Equus caballus EMC2 – ER membrane protein complex subunit 2 [A0A3Q2I2Z3]

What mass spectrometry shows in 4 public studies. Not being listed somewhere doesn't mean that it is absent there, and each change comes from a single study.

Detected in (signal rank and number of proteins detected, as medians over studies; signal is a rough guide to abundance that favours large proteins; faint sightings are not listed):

- myofibroblasts: #1400 of 3200 (1 study)
- left ventricle: #2000 of 4500 (1 study)
- right ventricle: #2200 of 4600 (1 study)
- left atrium: #2300 of 4500 (1 study)
- right atrium: #2400 of 4800 (1 study)
- superficial digital flexor tendon: #2300 of 4600 (1 study)
- articular cartilage: #1900 of 3000 (1 study)
- deep digital flexor tendon: #2200 of 3900 (1 study)
- common digital extensor tendon: #2500 of 3800 (1 study)